**EMAP like 1 (EML1), Sus scrofa [A0A287B084]**

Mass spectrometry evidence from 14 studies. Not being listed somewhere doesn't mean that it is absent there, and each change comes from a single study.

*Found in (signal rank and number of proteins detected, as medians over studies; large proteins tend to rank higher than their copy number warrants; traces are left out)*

* fermented sausage (Sus scrofa with Lactococcus lactis): no. 400 of 1900 (1 study)
* artery: no. 480 of 2100 (1 study)
* skeletal muscle: no. 350 of 780 (1 study)
* heart: no. 740 of 2400 (1 study)
* skeletal muscle: no. 850 of 3000 (1 study)
* caudate nucleus: no. 1800 of 5100 (1 study)
* stomach fundus: no. 1200 of 2400 (1 study)
* cerebral cortex: no. 1800 of 4600 (1 study)
* longissimus dorsi muscle: no. 2000 of 5100 (1 study)
* left atrium: no. 2100 of 5200 (1 study)
* right atrium: no. 2200 of 5200 (1 study)
* pituitary gland: no. 2500 of 6400 (1 study)
* right ventricle: no. 2500 of 5000 (1 study)
* lung: no. 2500 of 4600 (1 study)
* left ventricle: no. 2700 of 5000 (1 study)
* endometrium: no. 3400 of 5100 (1 study)
* lung: no. 4100 of 6100 (1 study)
* pancreas: no. 4500 of 6900 (1 study)

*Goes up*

* 6 months vs 0 months old, large-body Lijiang pigs, in longissimus dorsi muscle of large-body Lijiang pigs: 5x (n=3)
* 6 months vs 0 months old, small-body Lijiang pigs, in longissimus dorsi muscle of small-body Lijiang pigs: 5.3x (n=3)

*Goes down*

* Duchenne muscular dystrophy model (DMD exon 52 deletion) vs wild type, in skeletal muscle (tibialis cranialis) of 3.5-month-old pigs: 1.7x (n=3)